Title: Mus musculus Naa12 (N-terminal amino-acid N(alpha)-acetyltransferase NatA)

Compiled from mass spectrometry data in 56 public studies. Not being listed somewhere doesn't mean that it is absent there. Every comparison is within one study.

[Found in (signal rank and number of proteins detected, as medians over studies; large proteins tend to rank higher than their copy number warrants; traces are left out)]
Th2 cells — #1000 of 7100 (1 study)
thymus — #2100 of 8000 (1 study)
hematopoietic progenitor cells — #1900 of 6600 (1 study)
embryonic fibroblasts — #2500 of 6800 (5 studies, 1300 to 4800)
primary neurons — #3000 of 9200 (1 study)
lung fibroblasts — #2700 of 7100 (1 study)
blood myeloid cells — #2700 of 6000 (1 study)
testis — #3500 of 8900 (2 studies, 3100 to 3800)
anterior presomitic mesoderm — #3300 of 7500 (1 study)
somites — #3400 of 7500 (1 study)
glomerulus — #3100 of 6300 (1 study)
posterior presomitic mesoderm — #3500 of 7400 (1 study)
cardiomyocytes — #3000 of 5500 (1 study)
lung — #3800 of 8000 (2 studies, 3800 to 3900)
cancer-associated fibroblasts — #3200 of 5500 (1 study)
primary myoblasts — #3400 of 6000 (1 study)
peritoneal exudate cells — #3100 of 4700 (1 study)
bone marrow-derived macrophages — #3200 of 5000 (2 studies, 2400 to 3900)
IMG microglial cells — #4000 of 7700 (2 studies, 3600 to 4300)
embryonic stem cells — #3300 of 5200 (5 studies, 2500 to 3500)
CGR8 cells — #3600 of 6000 (1 study)
liver — #4300 of 8600 (3 studies, 3600 to 4500)
C2C12 cells — #4200 of 7200 (1 study)
kidney — #4300 of 6800 (1 study)
gonadal white adipocytes — #4700 of 7600 (1 study)
NIH-3T3 cells — #4500 of 6800 (1 study)
pancreatic cancer cells — #4600 of 7100 (1 study)
B cells — #4700 of 7500 (1 study)
peritoneal macrophages — #4500 of 6800 (1 study)
CD4+ T cells — #4700 of 7100 (3 studies, 4100 to 5000)
podocytes — #4900 of 7400 (1 study)
cortical neurons — #5300 of 8600 (1 study)
pancreas — #5200 of 7900 (1 study)
brain — #5100 of 7600 (4 studies, 4200 to 6800)
blood progenitor cells — #5600 of 8300 (1 study)

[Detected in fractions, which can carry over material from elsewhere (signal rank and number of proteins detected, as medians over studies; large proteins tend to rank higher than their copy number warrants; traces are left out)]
mesothelial cells, cytosol — #760 of 2600 (1 study)

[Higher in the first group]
CD3/CD28 stimulation for 48 h vs not stimulated, Foxk1 knockout [CD8+ T cells from wild-type mice]: 2.1× (n=4)
LPS (24 h) vs untreated, in wild type cells [immortalized adult-derived mouse microglial (IMG) cells]: 1.5× (n=3)

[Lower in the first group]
CYLD-deficient vs wild-type, day 3 of reprogramming [mouse embryonic fibroblasts and early iPSC colonies during reprogramming with Yamanaka factors]: 1.5× (n=3)
72 h of epiblast-like cell induction vs untreated [mouse embryonic stem cells (E14TG2a) differentiated towards epiblast-like cells]: 2× (n=4)
2iL to serum/LIF for 7 days vs 2iL [mouse E14Tg2a embryonic stem cells]: quantified only in 2iL ground state (n=3)

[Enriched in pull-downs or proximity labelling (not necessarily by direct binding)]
PSD95 intrabody-TurboID vs control TurboID [biotinylated proteins captured from hippocampal CA1 pyramidal neurons of mice]: quantified only in PSD95-TurboID (n=4)
Homer1 intrabody-TurboID vs control TurboID [biotinylated proteins captured from hippocampal CA1 pyramidal neurons of mice]: quantified only in Homer1-TurboID (n=4)

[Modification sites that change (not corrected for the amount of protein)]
S174 phosphorylation (Q9CQX6): pilocarpine-induced status epilepticus vs mock treatment, both 4 h after, diazepam given to both [hippocampus of adult male C57BL/6N mice]: 1.6× higher (n=4)